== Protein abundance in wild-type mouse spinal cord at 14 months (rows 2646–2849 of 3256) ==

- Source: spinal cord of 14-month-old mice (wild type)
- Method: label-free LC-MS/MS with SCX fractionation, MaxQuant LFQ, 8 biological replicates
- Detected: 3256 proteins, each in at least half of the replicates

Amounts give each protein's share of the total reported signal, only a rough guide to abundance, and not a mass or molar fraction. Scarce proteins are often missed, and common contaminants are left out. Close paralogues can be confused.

rank,gene_name,amount (ppm),found_in
2646,Gpt,21,7/8
2647,Psmf1,21,7/8
2648,Armc10,21,7/8
2649,Papss1,21,6/8
2650,Tprg1l,21,4/8
2651,Cdc42bpb,21,8/8
2652,Cdkn1b,21,8/8
2653,Phactr1,21,7/8
2654,Lsm4,21,5/8
2655,Niban2,21,6/8
2656,Lysmd2,21,7/8
2657,Plppr3,20,6/8
2658,Lcmt1,20,6/8
2659,Smc1a,20,7/8
2660,Sorl1,20,8/8
2661,Arln,20,5/8
2662,Ykt6,20,8/8
2663,Miga2,20,7/8
2664,Nagk,20,8/8
2665,Elp1,20,8/8
2666,Eif2s2,20,7/8
2667,Lama4,20,6/8
2668,Trp53i11,20,4/8
2669,Sae1,20,7/8
2670,Abcf3,20,7/8
2671,Ptpmt1,20,8/8
2672,Tmod1,20,8/8
2673,Ndel1,20,8/8
2674,Ccdc93,20,7/8
2675,Mtor,20,8/8
2676,Ybx3,20,6/8
2677,Sumo1,20,7/8
2678,Atpaf1,20,8/8
2679,Eipr1,20,5/8
2680,Atg2b,20,8/8
2681,Top1,20,5/8
2682,Use1,20,6/8
2683,Pbdc1,20,8/8
2684,Pcyt1b,20,6/8
2685,Magi2,20,8/8
2686,Vps16,20,8/8
2687,Isca2,20,6/8
2688,Ajm1,20,5/8
2689,Gdap1l1,20,5/8
2690,Sf3a3,20,8/8
2691,Esyt2,20,8/8
2692,Samhd1,20,6/8
2693,Arfgef1,20,6/8
2694,Golgb1,20,6/8
2695,Sort1,20,5/8
2696,Pam,19,8/8
2697,Rcc1,19,5/8
2698,Rapgef2,19,8/8
2699,Pon2,19,7/8
2700,Tmem263,19,5/8
2701,Scly,19,8/8
2702,Phactr4,19,8/8
2703,Itpkb,19,8/8
2704,H1-1,19,5/8
2705,Fmnl1,19,8/8
2706,Nudcd1,19,5/8
2707,Pla2g7,19,5/8
2708,Ppip5k2,19,8/8
2709,Akr1e2,19,8/8
2710,Ehbp1,19,8/8
2711,Tsc1,19,8/8
2712,Ttn,19,4/8
2713,Mtnd5,19,5/8
2714,Asap2,19,6/8
2715,Fam234a,19,8/8
2716,Cpt1a,19,7/8
2717,Glrb,19,6/8
2718,Cetn2,19,7/8
2719,Rps6ka3,19,4/8
2720,Hbs1l,19,5/8
2721,Gjb6,19,7/8
2722,Slc24a2,19,8/8
2723,Pdzd8,19,8/8
2724,Eif5b,19,7/8
2725,Copg2,19,8/8
2726,Pnpla8,19,6/8
2727,Nr3c1,19,8/8
2728,Sdsl,19,5/8
2729,Mocs3,19,5/8
2730,Ppp2r5a,19,4/8
2731,Mark2,18,8/8
2732,Metap1,18,5/8
2733,Pacsin3,18,4/8
2734,Dock10,18,8/8
2735,Cbfb,18,4/8
2736,Znf326,18,7/8
2737,Pam16,18,5/8
2738,Aacs,18,5/8
2739,Emd,18,5/8
2740,Rabl6,18,8/8
2741,Otud6b,18,7/8
2742,Trappc10,18,5/8
2743,Arvcf,18,8/8
2744,Cdc5l,18,8/8
2745,Emc8,18,5/8
2746,Slc39a10,18,7/8
2747,Numbl,18,6/8
2748,Gmpr2,18,6/8
2749,Sarm1,18,7/8
2750,Camkk2,18,6/8
2751,Rcc2,18,8/8
2752,Rbbp7,18,8/8
2753,Tgfbi,18,4/8
2754,Osbpl8,18,8/8
2755,Rpl28,18,5/8
2756,Nos1,18,5/8
2757,Nup50,18,4/8
2758,Ublcp1,18,4/8
2759,Fundc2,18,5/8
2760,Tesc,18,5/8
2761,Srrt,18,8/8
2762,Mpc2,18,4/8
2763,Rnf114,18,5/8
2764,P33monox,18,5/8
2765,Ubr1,18,5/8
2766,Strn4,18,7/8
2767,Septin10,18,4/8
2768,Dmxl1,18,8/8
2769,Lamtor2,18,4/8
2770,Pabpc4,18,6/8
2771,Mrpl11,18,8/8
2772,Dgki,18,8/8
2773,Prkag1,18,6/8
2774,Cyp51a1,17,4/8
2775,Pals1,17,5/8
2776,Birc6,17,8/8
2777,Micu3,17,7/8
2778,Get4,17,7/8
2779,Crtac1,17,5/8
2780,Babam2,17,8/8
2781,Mprip,17,8/8
2782,Rabep2,17,6/8
2783,Gm2a,17,5/8
2784,Cnot1,17,7/8
2785,Dhx15,17,8/8
2786,Drg2,17,7/8
2787,Ncln,17,5/8
2788,Eif4g2,17,8/8
2789,Oplah,17,8/8
2790,Fmn2,17,8/8
2791,Bcar1,17,5/8
2792,Zfyve19,17,5/8
2793,Itgav,17,8/8
2794,Taok1,17,7/8
2795,Stx2,17,5/8
2796,Rbm17,17,5/8
2797,Ccdc22,17,8/8
2798,Sdr39u1,17,5/8
2799,Eif2b3,17,5/8
2800,Tuba8,17,5/8
2801,Itih1,17,5/8
2802,Src,17,5/8
2803,Abl2,17,8/8
2804,Haghl,17,4/8
2805,Gmds,17,7/8
2806,Snrpd1,17,4/8
2807,Tra2b,17,5/8
2808,Arhgap32,17,8/8
2809,Rtkn,17,7/8
2810,Ppfia2,17,8/8
2811,Pik3c3,17,6/8
2812,Ogfr,17,7/8
2813,Bles03,17,6/8
2814,Ak5,17,4/8
2815,Ankrd13d,17,4/8
2816,Cpne4,17,7/8
2817,Srpk2,17,8/8
2818,Parp1,17,7/8
2819,Edil3,17,5/8
2820,Cadm1,16,4/8
2821,Htt,16,5/8
2822,Hid1,16,7/8
2823,Pts,16,4/8
2824,Lrrn1,16,4/8
2825,Rab4b,16,6/8
2826,Gcdh,16,7/8
2827,Poldip3,16,6/8
2828,Plekho2,16,5/8
2829,Nit1,16,5/8
2830,Ythdf2,16,6/8
2831,Becn1,16,4/8
2832,Skic2,16,5/8
2833,Pitpnm2,16,4/8
2834,Sec23b,16,6/8
2835,Scarb2,16,6/8
2836,Supt5h,16,5/8
2837,Elapor2,16,5/8
2838,Arfip2,16,6/8
2839,Son,16,7/8
2840,Rab24,16,5/8
2841,Pptc7,16,5/8
2842,Elmo2,16,7/8
2843,Agps,16,5/8
2844,Afm,16,8/8
2845,Washc4,16,6/8
2846,Eif2b2,16,5/8
2847,Hectd1,16,6/8
2848,Prkra,16,7/8
2849,Gabrb3,16,5/8